**ZMYND10 – Zinc finger MYND domain-containing protein 10 in Homo sapiens**

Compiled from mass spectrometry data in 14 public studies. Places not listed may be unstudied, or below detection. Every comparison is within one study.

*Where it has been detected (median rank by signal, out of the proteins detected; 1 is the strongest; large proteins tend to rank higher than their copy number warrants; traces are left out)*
- NT2-D1 cells [#140 of 4800 (1 study)]
- air-liquid interface bronchial epithelial cultures (Homo sapiens with Rhinovirus C) [#1100 of 1900 (1 study)]
- nasal epithelium ALI culture [#1900 of 4300 (1 study)]
- bronchoalveolar lavage fluid [#2000 of 4600 (1 study)]
- nasal epithelium ALI culture (Homo sapiens with Severe acute respiratory syndrome coronavirus 2) [#2000 of 4300 (1 study)]
- sperm [#2400 of 5000 (4 studies, 2100 to 3200)]
- testis [#2500 of 3900 (2 studies, 1200 to 3800)]

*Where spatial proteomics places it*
- cytosol [NCI-H1975 cells]
- mitochondrion (UniProt gives cytoplasm and cytoskeleton) [NCI-H2009 cells]

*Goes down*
- prototypic OROV BeAn infection vs mock [brain organoids derived from human induced pluripotent stem cells]: 4x (n=3)
- compound T (48 h) vs DMSO [human NCI-H660 cells]: quantified only in H660 DMSO (n=3)
- hypospermatogenesis vs obstructive azoospermia with normal spermatogenesis [formalin-fixed paraffin-embedded testis biopsies from men with azoospermia]: 1.6x (n=9)
- Sertoli cell only syndrome vs obstructive azoospermia with normal spermatogenesis [formalin-fixed paraffin-embedded testis biopsies from men with azoospermia]: 3.2x (n=9)

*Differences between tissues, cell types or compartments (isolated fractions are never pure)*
- FOXJ1-positive vs FOXJ1-negative epithelium [laser-microdissected epithelial cells from human fallopian tube lesions and high-grade serous carcinoma]: 4.1x higher (n=25)